NDUFAF1 – NADH dehydrogenase (ubiquinone) complex I, assembly factor 1 in Sus scrofa

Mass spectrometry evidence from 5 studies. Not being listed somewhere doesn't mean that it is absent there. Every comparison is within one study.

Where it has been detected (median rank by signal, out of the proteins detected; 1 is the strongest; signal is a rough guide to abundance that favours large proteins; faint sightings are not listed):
* anterior pituitary cells — rank 1100 of 6400 (1 study)
* left ventricle — rank 2600 of 5000 (1 study)
* right ventricle — rank 2800 of 5000 (1 study)
* right atrium — rank 3000 of 5200 (1 study)
* left atrium — rank 3000 of 5200 (1 study)
* pancreatic ductal organoids — rank 4000 of 8300 (1 study)
* liver — rank 3400 of 5600 (1 study)

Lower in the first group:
* 6 months vs 0 months old, small-body Lijiang pigs — longissimus dorsi muscle of small-body Lijiang pigs — 3.6× (n=3)